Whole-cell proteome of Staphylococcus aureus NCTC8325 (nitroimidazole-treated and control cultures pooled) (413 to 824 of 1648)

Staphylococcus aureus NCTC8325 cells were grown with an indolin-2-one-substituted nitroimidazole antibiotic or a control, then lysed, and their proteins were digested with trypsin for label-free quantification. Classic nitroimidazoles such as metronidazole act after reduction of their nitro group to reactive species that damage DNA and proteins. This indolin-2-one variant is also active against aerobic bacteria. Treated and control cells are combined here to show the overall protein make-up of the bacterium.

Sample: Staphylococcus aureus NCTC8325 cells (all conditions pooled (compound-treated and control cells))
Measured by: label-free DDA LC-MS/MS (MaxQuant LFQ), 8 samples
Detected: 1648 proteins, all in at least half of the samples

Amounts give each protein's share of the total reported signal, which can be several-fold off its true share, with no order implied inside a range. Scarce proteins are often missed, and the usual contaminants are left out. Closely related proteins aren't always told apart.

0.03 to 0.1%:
gene_name	accession	protein_name
atpF	Q2G2F8	ATP synthase subunit b
betA	Q2FV11	Oxygen-dependent choline dehydrogenase
bipA	Q2G1Y6	50S ribosomal subunit assembly factor BipA
cgoX	Q2FXA5	Coproporphyrinogen III oxidase
deoB	Q2G227	Phosphopentomutase
ebpS	Q2FYF1	Elastin-binding protein EbpS
gtaB	Q2G1T6	UTP--glucose-1-phosphate uridylyltransferase
ldh1	Q2G218	L-lactate dehydrogenase 1
lipM	Q2FY37	Octanoyltransferase LipM
msrA2	P0A086	Peptide methionine sulfoxide reductase MsrA 2
murA	Q2FWF4	UDP-N-acetylglucosamine 1-carboxyvinyltransferase
murC	Q2FXJ0	UDP-N-acetylmuramate--L-alanine ligase
murG	Q2FYL5	UDP-N-acetylglucosamine--N-acetylmuramyl-(pentapeptide) pyrophosphoryl-undecaprenol N-acetylglucosamine transferase
nanA	Q2G160	N-acetylneuraminate lyase
nusB	Q2FY45	Transcription antitermination protein NusB
pdxT	Q2G0Q0	Pyridoxal 5'-phosphate synthase subunit PdxT
pepT	Q2G064	Peptidase T
pheT	Q2FZD8	Phenylalanine--tRNA ligase beta subunit
prfA	Q2FWE0	Peptide chain release factor 1
purB	Q2G2S0	Adenylosuccinate lyase
Q2FXF4	Q2FXF4	LYZ2 domain-containing protein
rsmA	Q2G0T0	Ribosomal RNA small subunit methyltransferase A
saeR	Q2G2G2	Response regulator SaeR
SAOUHSC_00405	Q2G0W9	Uncharacterized lipoprotein SAOUHSC_00405
SAOUHSC_00550	Q2G0L0	Bacillithiol biosynthesis deacetylase BshB2
SAOUHSC_00607	Q2G0G2	Cytosolic protein
SAOUHSC_00647	Q2G2E5	ABC transporter ATP-binding protein
SAOUHSC_00819	Q2G009	Cold shock protein CspA
SAOUHSC_00848	Q2FZY6	Fe-S cluster assembly protein SufD
SAOUHSC_00849	Q2FZY5	Probable cysteine desulfurase
SAOUHSC_00864	Q2FZX1	DUF86 domain-containing protein
SAOUHSC_01071	Q2FZF9	Glycerophosphoryl diester phosphodiesterase, putative
SAOUHSC_01383	Q2FYQ2	Oligopeptidase F
SAOUHSC_01467	Q2FYI0	DD-transpeptidase
SAOUHSC_01580	Q2FY84	Phi PVL ORF 30-like protein
SAOUHSC_01592	Q2FY73	Transcriptional regulator, Fur, putative
SAOUHSC_01604	Q2FY61	VOC domain-containing protein
SAOUHSC_01612	Q2FY53	2-oxoisovalerate dehydrogenase, E1 component, beta subunit, putative
SAOUHSC_01630	Q2FY36	Rhodanese domain-containing protein
SAOUHSC_01644	Q2FY29	Lactamase_B domain-containing protein
SAOUHSC_01645	Q2FY28	Thiamine_BP domain-containing protein
SAOUHSC_01698	Q2FXY2	CRM domain-containing protein
SAOUHSC_01812	Q2FXM3	Uncharacterized protein
SAOUHSC_01828	Q2FXK7	GAF domain protein
SAOUHSC_01874	Q2FXH3	Rhodanese domain-containing protein
SAOUHSC_01907	Q2FXE2	Aldo_ket_red domain-containing protein
SAOUHSC_01968	Q2G2F0	HIT domain-containing protein
SAOUHSC_01974	Q2G2S8	AAA_27 domain-containing protein
SAOUHSC_02014	Q2G2H1	Cytosolic protein
SAOUHSC_02028	Q2FX69	PhiETA ORF57-like protein
SAOUHSC_02029	Q2FX68	Phi ETA orf 56-like protein
SAOUHSC_02143	Q2FWX8	Uncharacterized protein SAOUHSC_02143
SAOUHSC_02297	Q2FWJ5	S1 RNA binding domain protein
SAOUHSC_02372	Q2FWC6	DUF2750 domain-containing protein
SAOUHSC_02460	Q2FW57	Aldo_ket_red domain-containing protein
SAOUHSC_02935	Q2FV08	HTH-type transcriptional regulator
SAOUHSC_02980	Q2G220	Isochorismatase domain-containing protein
secD	Q2FXT8	Multifunctional fusion protein
tarJ	Q2G1B9	Ribulose-5-phosphate reductase 1
tarK	Q2G1C2	Teichoic acid ribitol-phosphate polymerase TarK
tarL	Q2G1B8	Teichoic acid ribitol-phosphate polymerase TarL
trmFO	Q2FZ31	Methylenetetrahydrofolate--tRNA-(uracil-5-)-methyltransferase TrmFO
tyrS	Q2FXJ5	Tyrosine--tRNA ligase
walR	Q2G2U6	Transcriptional regulatory protein WalR
xseB	Q2FY47	Exodeoxyribonuclease 7 small subunit
yidC	Q2FWG4	Membrane protein insertase YidC

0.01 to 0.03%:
gene_name	accession	description
accA	Q2FXM7	Acetyl-coenzyme A carboxylase carboxyl transferase subunit alpha
accD	Q2FXM6	Acetyl-coenzyme A carboxylase carboxyl transferase subunit beta
adh	Q2G0G1	Alcohol dehydrogenase
aldH1	Q2FWX9	4,4'-diaponeurosporen-aldehyde dehydrogenase
alr1	Q9ZAH5	Alanine racemase 1
apt	Q2FXU0	Adenine phosphoribosyltransferase
araB	Q2G0M6	Ribulokinase
argR	Q2FY49	Arginine repressor
arlR	Q9KJN4	Response regulator ArlR
aroB	Q2FYH0	3-dehydroquinate synthase
aroC	Q2FYG9	Chorismate synthase
atpC	Q2FWF1	ATP synthase epsilon chain
azo1	Q2G0L7	FMN-dependent NADPH-azoreductase
carB	Q2FZ72	Carbamoyl phosphate synthase large chain
cinA	Q2FZ10	Putative competence-damage inducible protein
cntA	Q2FVE7	Metal-staphylopine-binding protein CntA
coaBC	Q2G268	Coenzyme A biosynthesis bifunctional protein CoaBC
coaE	Q2FXP1	Dephospho-CoA kinase
coaW	Q2FWC7	Type II pantothenate kinase
copZ	Q2FV63	Copper chaperone CopZ
cpfC	Q2FXA4	Coproporphyrin III ferrochelatase
cshB	Q2FY15	DEAD-box ATP-dependent RNA helicase CshB
cspA	Q2FYN2	Cold shock protein CspA
dacA	Q2FW92	Diadenylate cyclase
dagK	Q2FWZ2	Diacylglycerol kinase
dinG	Q2FYH5	3'-5' exonuclease DinG
dltD	Q2FZW3	Protein DltD
dnaA	Q2G2H5	Chromosomal replication initiator protein DnaA
dnaE	Q9F1K0	DNA polymerase III subunit alpha
drp35	Q2FUS8	Lactonase drp35
dtd	Q2FXU2	D-aminoacyl-tRNA deacylase
era	Q2FY06	GTPase Era
femA	Q2FYR2	Aminoacyltransferase FemA
femX	Q2FVZ4	Lipid II:glycine glycyltransferase
fmt	Q2FZ68	Methionyl-tRNA formyltransferase
fni	Q2FVR9	Isopentenyl-diphosphate delta-isomerase
gatD	Q2FX00	Lipid II isoglutaminyl synthase (glutamine-hydrolyzing) subunit GatD
glcB	Q2FV87	PTS system glucoside-specific EIICBA component
glmU	Q2G0S3	Bifunctional protein GlmU
gmk	Q2G1U0	Guanylate kinase
gpmA	Q2FVK8	2,3-bisphosphoglycerate-dependent phosphoglycerate mutase
gpsA	Q2FYG1	Glycerol-3-phosphate dehydrogenase [NAD(P)+]
gyrB	Q2G274	DNA gyrase subunit B
hemC	O34090	Porphobilinogen deaminase
hemE	Q2FXA3	Uroporphyrinogen decarboxylase
hly	Q2G1X0	Alpha-hemolysin
hprK	Q2G045	HPr kinase/phosphorylase
hslO	Q2G0Q9	33 kDa chaperonin
hslU	Q2FZ28	ATP-dependent protease ATPase subunit HslU
hslV	Q2FZ29	ATP-dependent protease subunit HslV
hutG	Q2FVT2	Formimidoylglutamase
icaR	Q9RQQ0	Biofilm operon icaADBC HTH-type negative transcriptional regulator IcaR
lacA	Q2G2R4	Galactose-6-phosphate isomerase subunit LacA
lacB	Q2G2R0	Galactose-6-phosphate isomerase subunit LacB
lacG	Q2G2D5	6-phospho-beta-galactosidase
lexA	Q2FYU1	LexA repressor
lgt	Q2G044	Phosphatidylglycerol--prolipoprotein diacylglyceryl transferase
ligA	Q2G1Y0	DNA ligase
lyrA	Q2FVT1	Lysostaphin resistance protein A
lysA	Q2FYN4	Diaminopimelate decarboxylase
mcsB	Q2G0P6	Protein-arginine kinase
mnmA	Q2FXV6	tRNA-specific 2-thiouridylase MnmA
moaC	Q2FVX9	Cyclic pyranopterin monophosphate synthase
msrA1	P0A084	Peptide methionine sulfoxide reductase MsrA 1
murB	Q2G069	UDP-N-acetylenolpyruvoylglucosamine reductase
murD	Q2FZ92	UDP-N-acetylmuramoylalanine--D-glutamate ligase
murE	Q2FZP6	UDP-N-acetylmuramoyl-L-alanyl-D-glutamate--L-lysine ligase
murI	Q2FZC6	Glutamate racemase
murT	Q2FWZ9	Lipid II isoglutaminyl synthase (glutamine-hydrolyzing) subunit MurT
nadE	Q2G236	NH(3)-dependent NAD(+) synthetase
nagB	Q2G0K8	Glucosamine-6-phosphate deaminase
nanE	Q2G157	Putative N-acetylmannosamine-6-phosphate 2-epimerase
nfo	Q2FY16	Probable endonuclease 4
nrdR	Q2FXP3	Transcriptional repressor NrdR
oatA	Q2FV54	O-acetyltransferase OatA
panC	Q2FV22	Pantothenate synthetase
parE	Q2FYS5	DNA topoisomerase 4 subunit B
pcrA	Q53727	ATP-dependent DNA helicase PcrA
pflB	Q2G1D8	Formate acetyltransferase
pgcA	Q2FVC1	Phosphoglucomutase
polA	Q2FXN9	DNA polymerase I
prfC	Q2FZP4	Peptide chain release factor 3
prmA	Q2FXZ4	Ribosomal protein L11 methyltransferase
ptsG	Q2G1G8	PTS system glucose-specific EIICBA component
purA	Q2G1S3	Adenylosuccinate synthetase
purC	Q2FZJ3	Phosphoribosylaminoimidazole-succinocarboxamide synthase
purD	Q2FZI5	Phosphoribosylamine--glycine ligase
purE	Q2FZJ5	N5-carboxyaminoimidazole ribonucleotide mutase
purH	Q2FZI6	Bifunctional purine biosynthesis protein PurH
purL	Q2FZJ0	Phosphoribosylformylglycinamidine synthase subunit PurL
purM	Q2FZI8	Phosphoribosylformylglycinamidine cyclo-ligase
purQ	Q2FZJ1	Phosphoribosylformylglycinamidine synthase subunit PurQ
putP	Q2FWY7	Sodium/proline symporter
pxpA	Q2FXX2	5-oxoprolinase subunit A
pyrR	Q2FZ77	Bifunctional protein PyrR
Q2FX33	Q2FX33	Conserved hypothetical phage protein
Q2FY81	Q2FY81	Uncharacterized protein
queF	Q2G081	NADPH-dependent 7-cyano-7-deazaguanine reductase
rbfA	Q2G2Q4	Ribosome-binding factor A
rbsK	Q2G1A6	Ribokinase
rex	Q2FWL6	Redox-sensing transcriptional repressor Rex
rho	Q2FWD7	Transcription termination factor Rho
ribH	Q2FXG2	6,7-dimethyl-8-ribityllumazine synthase
rimM	Q2FZ44	Ribosome maturation factor RimM
rlmH	Q2G252	Ribosomal RNA large subunit methyltransferase H
rlmN	Q2FZ66	Probable dual-specificity RNA methyltransferase RlmN
rnr	Q2G024	Ribonuclease R
rny	Q2FZ08	Ribonuclease Y
rpe	Q2FZ62	Ribulose-phosphate 3-epimerase
rpiA	Q2FVT0	Ribose-5-phosphate isomerase A
rplR	Q2FW22	Large ribosomal subunit protein uL18
rqcP	Q2G0R5	S4 RNA-binding domain-containing protein
rsfS	Q2G298	Ribosomal silencing factor RsfS
rsmH	P60393	Ribosomal RNA small subunit methyltransferase H
ruvA	Q2FXT3	Holliday junction branch migration complex subunit RuvA
saeS	Q2G2U1	Histidine protein kinase SaeS
SAOUHSC_00015	Q2G2T6	Cyclic-di-AMP phosphodiesterase
SAOUHSC_00018	Q2G1S4	Replicative DNA helicase
SAOUHSC_00086	Q2G1M1	Acetoin(diacetyl) reductase
SAOUHSC_00162	Q2G1G2	Type I restriction enzyme R Protein
SAOUHSC_00175	Q2G1F0	Multiple sugar-binding transport ATP-binding protein, putative
SAOUHSC_00179	Q2G1E6	Gfo/Idh/MocA family oxidoreductase
SAOUHSC_00204	Q2G2P2	Nitric oxide dioxygenase
SAOUHSC_00253	Q2G193	Uncharacterized protein
SAOUHSC_00317	Q2G138	Glycerol-3-phosphate transporter
SAOUHSC_00330	Q2G126	DUF1398 domain-containing protein
SAOUHSC_00333	Q2G1V4	ABC transporter, ATP-binding protein, putative
SAOUHSC_00349	Q2G112	Single-stranded DNA-binding protein
SAOUHSC_00356	Q2G105	PepSY domain-containing protein
SAOUHSC_00362	Q2G0Z9	NDxxF motif lipoprotein
SAOUHSC_00370	Q2G0Z1	Uncharacterized protein
SAOUHSC_00407	Q2G0W7	Cytosolic protein
SAOUHSC_00417	Q2G0V7	Hydrolase_4 domain-containing protein
SAOUHSC_00429	Q2G0U7	MutT/nudix family protein, putative
SAOUHSC_00438	Q2G0T9	Alpha amylase family protein, putative
SAOUHSC_00442	Q2G0T5	DNA polymerase III subunit gamma/tau
SAOUHSC_00444	Q2G0T4	Nucleoid-associated protein SAOUHSC_00444
SAOUHSC_00462	Q2G1S2	Uncharacterized protein
SAOUHSC_00467	Q2G0S7	Pur operon repressor
SAOUHSC_00491	Q2G0Q5	2-amino-4-hydroxy-6-hydroxymethyldihydropteridine pyrophosphokinase
SAOUHSC_00508	Q2G242	TRAM domain-containing protein
SAOUHSC_00513	Q2G2M3	Putative TrmH family tRNA/rRNA methyltransferase
SAOUHSC_00538	Q2G0M2	Haloacid dehalogenase-like hydrolase, putative
SAOUHSC_00540	Q2G0M0	dNK domain-containing protein
SAOUHSC_00542	Q2G0L8	Cof-type HAD-IIB family hydrolase
SAOUHSC_00547	Q2G0L3	Glycos_transf_1 domain-containing protein
SAOUHSC_00555	Q2G0K5	Hydrolase, haloacid dehalogenase-like
SAOUHSC_00605	Q2G0G4	N-acetyltransferase domain-containing protein
SAOUHSC_00613	Q2G0F6	Iron compound ABC transporter, substrate-binding protein, putative
SAOUHSC_00637	Q2G2L2	ABC transporter domain-containing protein
SAOUHSC_00651	Q2G2E2	DUF2179 domain-containing protein
SAOUHSC_00667	Q2G0D8	ABC transporter ATP-binding protein, putative
SAOUHSC_00690	Q2G0B5	Uncharacterized protein
SAOUHSC_00708	Q2G239	Fructose specific permease, putative
SAOUHSC_00710	Q2G2U0	N-acetylglucosamine-6-phosphate deacetylase
SAOUHSC_00712	Q2G2T8	Aldo_ket_red domain-containing protein
SAOUHSC_00738	Q2G082	MFS domain-containing protein
SAOUHSC_00749	Q2G071	Fe/B12 periplasmic-binding domain-containing protein
SAOUHSC_00755	Q2G066	Bacillithiol system redox-active protein YtxJ
SAOUHSC_00756	Q2G065	Glycerate kinase
SAOUHSC_00776	Q2G050	Excinuclease ABC, B subunit
SAOUHSC_00787	Q2G039	Nucleotide-binding protein SAOUHSC_00787
SAOUHSC_00792	Q2G035	Epimerase family protein SAOUHSC_00792
SAOUHSC_00800	Q2G027	DUF2127 domain-containing protein
SAOUHSC_00801	Q2G026	Protein translocase subunit SecG
SAOUHSC_00808	Q2G019	DUF5067 domain-containing protein
SAOUHSC_00838	Q2FZZ6	DUF1963 domain-containing protein
SAOUHSC_00844	Q2FZZ0	Lipoprotein
SAOUHSC_00850	Q2FZY4	NifU_N domain-containing protein
SAOUHSC_00866	Q2FZW9	D-isomer specific 2-hydroxyacid dehydrogenase, NAD binding domain protein
SAOUHSC_00870	Q2FZW5	Teichoic acid D-alanyltransferase
SAOUHSC_00873	Q2FZW2	NifU domain-containing protein
SAOUHSC_00877	Q2FZV8	Fe-S_biosyn domain-containing protein
SAOUHSC_00893	Q2FZU7	FMN oxidoreductase, putative
SAOUHSC_00909	Q2FZT1	Cof-type HAD-IIB family hydrolase
SAOUHSC_00946	Q2FZQ4	RCK C-terminal domain-containing protein
SAOUHSC_00948	Q2FZQ2	AI-2E family transporter
SAOUHSC_00972	Q2FZM8	Uncharacterized protein
SAOUHSC_00973	Q2FZM7	Uncharacterized protein
SAOUHSC_00997	P52078	Uncharacterized protein SAOUHSC_00997
SAOUHSC_01026	Q2FZH8	Class I SAM-dependent rRNA methyltransferase
SAOUHSC_01034	Q2FZH1	TrkA family potassium uptake protein
SAOUHSC_01039	Q2FZG5	Lipoprotein
SAOUHSC_01055	Q2G2G4	Inositol monophosphatase family protein, putative
SAOUHSC_01074	Q2FZF6	Uncharacterized protein
SAOUHSC_01091	Q2FZE0	SpoU_sub_bind domain-containing protein
SAOUHSC_01153	Q2FZ87	Pyridoxal phosphate homeostasis protein
SAOUHSC_01163	Q2FZ78	Pseudouridine synthase
SAOUHSC_01174	Q2G1U2	3-dmu-9_3-mt domain-containing protein
SAOUHSC_01186	Q2FZ65	PPM-type phosphatase domain-containing protein
SAOUHSC_01187	Q2FZ64	Non-specific serine/threonine protein kinase
SAOUHSC_01214	Q2FZ39	Ribosome biogenesis GTPase A
SAOUHSC_01239	Q2G1Z5	Zinc metalloprotease
SAOUHSC_01244	Q2G2D1	YlxR domain-containing protein
SAOUHSC_01249	Q2G2Q2	Riboflavin biosynthesis protein
SAOUHSC_01255	Q2FZ16	Peptidase_M16_C domain-containing protein
SAOUHSC_01256	Q2FZ15	Insulinase family protein
SAOUHSC_01258	Q2FZ13	DUF3388 domain-containing protein
SAOUHSC_01265	Q2FZ06	TIGR00282 family metallophosphoesterase
SAOUHSC_01266	Q2FZ05	2-oxoacid:acceptor oxidoreductase subunit alpha
SAOUHSC_01267	Q2FZ04	2-oxoacid:ferredoxin oxidoreductase subunit beta
SAOUHSC_01268	Q2FZ03	Thiamine_BP domain-containing protein
SAOUHSC_01274	Q2FYZ7	Glycerol uptake operon antiterminator regulatory protein
SAOUHSC_01282	Q2FYZ0	Glutathione peroxidase
SAOUHSC_01317	Q2FYV7	NERD domain-containing protein
SAOUHSC_01321	Q2FYV3	Threonine synthase
SAOUHSC_01323	Q2FYV1	Cof-type HAD-IIB family hydrolase
SAOUHSC_01349	Q2FYS7	Uncharacterized protein SAOUHSC_01349
SAOUHSC_01354	Q2G2N5	Sodium:alanine symporter family protein, putative
SAOUHSC_01365	Q2FYS0	Uncharacterized protein
SAOUHSC_01408	Q2FYM7	TelA-like protein SAOUHSC_01408
SAOUHSC_01413	Q2G2J8	Uncharacterized protein SAOUHSC_01413
SAOUHSC_01425	Q2FYL4	N-acetyltransferase domain-containing protein
SAOUHSC_01427	Q2FYL3	Probable CtpA-like serine protease
SAOUHSC_01434	Q2FYK6	Dihydrofolate reductase
SAOUHSC_01454	Q2FYJ1	53EXOc domain-containing protein
SAOUHSC_01455	Q2FYJ0	Dynamin N-terminal domain-containing protein
SAOUHSC_01460	Q2FYI6	THUMP domain-containing protein
SAOUHSC_01477	Q2G257	Zinc metallopeptidase
SAOUHSC_01487	Q2FYG5	Menaquinone biosynthesis methyltransferase, putative
SAOUHSC_01488	Q2FYG4	Heptaprenyl pyrophosphate synthase subunit A
SAOUHSC_01496	Q2FYF5	Cytidine monophosphate kinase
SAOUHSC_01497	Q2FYF4	L-asparaginase, putative
SAOUHSC_01499	Q2FYF3	Uncharacterized protein
SAOUHSC_01575	Q2FY89	Helix-turn-helix domain protein
SAOUHSC_01576	Q2FY88	Exonuclease family
SAOUHSC_01577	Q2FY87	Conserved hypothetical phage protein
SAOUHSC_01587	Q2FY78	Pseudouridine synthase
SAOUHSC_01601	Q2FY64	Alpha-amylase
SAOUHSC_01606	Q2FY59	Peptidase T, putative
SAOUHSC_01610	Q2FY55	Bacilliredoxin SAOUHSC_01610
SAOUHSC_01611	Q2FY54	Dihydrolipoamide acetyltransferase component of pyruvate dehydrogenase complex
SAOUHSC_01613	Q2FY52	2-oxoisovalerate dehydrogenase subunit alpha
SAOUHSC_01623	Q2FY43	Biotin carboxylase
SAOUHSC_01627	Q2FY39	Lipoprotein
SAOUHSC_01661	Q2FY13	tRNA (Adenine-N(1))-methyltransferase
SAOUHSC_01664	Q2FY10	Putative pyruvate, phosphate dikinase regulatory protein
SAOUHSC_01673	Q2FY01	PhoH domain-containing protein
SAOUHSC_01677	Q2FXZ8	NfeD domain-containing protein
SAOUHSC_01679	Q2FXZ6	Threonylcarbamoyladenosine tRNA methylthiotransferase MtaB
SAOUHSC_01692	Q2G2A1	CMP/dCMP-type deaminase domain-containing protein
SAOUHSC_01700	Q2FXY0	CP-type G domain-containing protein
SAOUHSC_01706	Q2FXX4	Fido domain-containing protein
SAOUHSC_01710	Q2FXX0	Acetyl-CoA carboxylase, biotin carboxyl carrier protein, putative
SAOUHSC_01712	Q2FXW8	AHS1 domain-containing protein
SAOUHSC_01735	Q2FXU7	ThiF domain-containing protein
SAOUHSC_01759	Q2FXS6	Cell shape-determining protein MreC
SAOUHSC_01766	Q2FXR9	Folylpolyglutamate synthase/dihydrofolate synthase, putative
SAOUHSC_01791	Q2FXP5	Primosomal protein DnaI
SAOUHSC_01800	Q2FXN6	Two-component response regulator, putative
SAOUHSC_01802	Q2FXN3	Citrate synthase (unknown stereospecificity)
SAOUHSC_01821	Q2FXL4	N6_Mtase domain-containing protein
SAOUHSC_01835	Q2FXJ9	HAD family hydrolase
SAOUHSC_01854	Q2G245	Maebl
SAOUHSC_01857	Q2FXI9	FtsK domain-containing protein
SAOUHSC_01859	Q2FXI7	UPF0354 protein SAOUHSC_01859
SAOUHSC_01861	Q2FXI5	Glutamyl aminopeptidase
SAOUHSC_01863	Q2FXI4	PepSY domain-containing protein
SAOUHSC_01882	Q2FXG5	Hydrolase_4 domain-containing protein
SAOUHSC_01933	Q2FXD0	Site-specific DNA-methyltransferase (adenine-specific)
SAOUHSC_01969	Q2G2T0	YtxH domain-containing protein
SAOUHSC_01973	Q2G2T1	HD domain-containing protein
SAOUHSC_01975	Q2G2S7	Metallophos domain-containing protein
SAOUHSC_01982	Q2FX95	Ribosomal large subunit pseudouridine synthase, RluD subfamily, putative
SAOUHSC_01998	Q2G281	Hydroxyacid dehydrogenase
SAOUHSC_02010	Q2G2H0	Uncharacterized protein
SAOUHSC_02084	Q2FX22	Phage repressor protein, putative
SAOUHSC_02087	Q2FX19	Conserved hypothetical phage protein
SAOUHSC_02092	Q2FX14	Aminopeptidase PepS, putative
SAOUHSC_02093	Q2FX13	UPF0435 protein SAOUHSC_02093
SAOUHSC_02121	Q2FWY6	CamS family sex pheromone protein
SAOUHSC_02133	Q2G235	Nicotinate phosphoribosyltransferase
SAOUHSC_02145	Q2FWX6	Uncharacterized protein
SAOUHSC_02149	Q2FWX2	Uncharacterized protein
SAOUHSC_02243	Q2FWN9	Uncharacterized leukocidin-like protein 2
SAOUHSC_02265	Q2FWM4	Accessory gene regulator protein A
SAOUHSC_02279	Q2FWL0	TsaD domain-containing protein
SAOUHSC_02335	Q2FWF6	YwpF protein
SAOUHSC_02355	Q2FWE4	UPF0340 protein SAOUHSC_02355
SAOUHSC_02370	Q2FWC9	N-acetyltransferase domain-containing protein
SAOUHSC_02383	Q2FWB5	EVE domain-containing protein
SAOUHSC_02396	Q2FWA2	Cof-type HAD-IIB family hydrolase
SAOUHSC_02402	Q2FW97	Mannitol-specific phosphotransferase enzyme IIA component
SAOUHSC_02406	Q2FW93	YbbR-like domain-containing protein
SAOUHSC_02447	Q2G2D7	PKS_ER domain-containing protein
SAOUHSC_02538	Q2FVY3	Molybdopterin converting factor, subunit 1
SAOUHSC_02542	Q2FVY0	Molybdopterin molybdenumtransferase
SAOUHSC_02544	Q2FVX8	Molybdenum cofactor biosynthesis protein B
SAOUHSC_02574	Q2G1W0	6-phosphogluconate dehydrogenase, decarboxylating
SAOUHSC_02579	Q2FVW3	FAD_binding_3 domain-containing protein
SAOUHSC_02581	Q2FVW0	DUF1641 domain-containing protein
SAOUHSC_02582	Q2FVV9	Putative formate dehydrogenase SAOUHSC_02582
SAOUHSC_02583	Q2FVV8	Transcriptional regulator, putative
SAOUHSC_02594	Q2FVU7	HAD family hydrolase
SAOUHSC_02600	Q2FVU2	Activator of Hsp90 ATPase homologue 1/2-like C-terminal domain-containing protein
SAOUHSC_02618	Q2FVS4	ABC-2 type transporter transmembrane domain-containing protein
SAOUHSC_02619	Q2FVS3	ABC transporter domain-containing protein
SAOUHSC_02626	Q2G2W6	Uncharacterized protein
SAOUHSC_02627	Q2G2W3	Abhydrolase_3 domain-containing protein
SAOUHSC_02628	Q2G2W2	Uncharacterized protein
SAOUHSC_02630	Q2G2W5	Biotin_lipoyl_2 domain-containing protein
SAOUHSC_02631	Q2G2W4	HTH tetR-type domain-containing protein
SAOUHSC_02652	Q2FVQ0	PKS_ER domain-containing protein
SAOUHSC_02666	Q2FVN6	DUF4889 domain-containing protein
SAOUHSC_02668	Q2FVN4	DUF3139 domain-containing protein
SAOUHSC_02670	Q2FVN2	SHSP domain-containing protein
SAOUHSC_02689	Q2G1U9	Activator of Hsp90 ATPase homologue 1/2-like C-terminal domain-containing protein
SAOUHSC_02697	Q2FVL4	Amino acid ABC transporter, ATP-binding protein, putative
SAOUHSC_02698	Q2FVL3	Amino acid ABC transproter, permease protein, putative
SAOUHSC_02724	Q2FVI6	Uncharacterized protein
SAOUHSC_02737	Q2FVH5	Epimerase/dehydratase, putative
SAOUHSC_02739	Q2FVH3	2-dehydropantoate 2-reductase
SAOUHSC_02742	Q2FVH0	Amino acid transporter, putative
SAOUHSC_02755	Q2FVF9	Uncharacterized protein
SAOUHSC_02791	Q2FVC2	Pyrophosphohydrolase, putative
SAOUHSC_02827	Q2FVA6	N-acetyltransferase domain-containing protein
SAOUHSC_02829	Q2FVA4	Putative NAD(P)H nitroreductase SAOUHSC_02829
SAOUHSC_02830	Q2FVA3	D-lactate dehydrogenase
SAOUHSC_02831	Q2FVA2	HAD family hydrolase
SAOUHSC_02866	Q2FV70	SSD domain-containing protein
SAOUHSC_02886	Q2FV53	N-acetyltransferase domain-containing protein
SAOUHSC_02899	Q2FV40	Amidohydro-rel domain-containing protein
SAOUHSC_02937	Q2FV06	Choline transporter, putative
SAOUHSC_02978	Q2G221	Phage infection protein, putative
SAOUHSC_02991	Q2FUW0	Flavin_Reduct domain-containing protein
SAOUHSC_03049	Q2FUQ5	ParB domain-containing protein
sarS	Q2G1N7	HTH-type transcriptional regulator SarS
sarX	Q2G0D1	HTH-type transcriptional regulator SarX
sarZ	Q2FVN3	HTH-type transcriptional regulator SarZ
sasG	Q2G2B2	Surface protein G
sbi	Q2FVK5	Immunoglobulin-binding protein Sbi
sdrD	Q2G0L4	Serine-aspartate repeat-containing protein D
sfnaD	Q2FW70	D-ornithine--citrate ligase
tagH	Q2G2L1	Teichoic acids export ATP-binding protein TagH
tarA	Q2G2L3	N-acetylglucosaminyldiphosphoundecaprenol N-acetyl-beta-D-mannosaminyltransferase
tarD	Q2G2X2	Glycerol-3-phosphate cytidylyltransferase
tdk	Q2FWD9	Thymidine kinase
tenA	Q2FWG0	Aminopyrimidine aminohydrolase
tgt	Q2FXT6	Queuine tRNA-ribosyltransferase
thyA	Q2FYK5	Thymidylate synthase
topA	Q2FZ32	DNA topoisomerase 1
udk	Q2FXW6	Uridine kinase
uvrA	Q2G046	UvrABC system protein A
vraR	Q2FX09	Response regulator protein VraR
ybeY	Q2FY02	Endoribonuclease YbeY
yqeK	Q2G297	Bis(5'-nucleosyl)-tetraphosphatase, symmetrical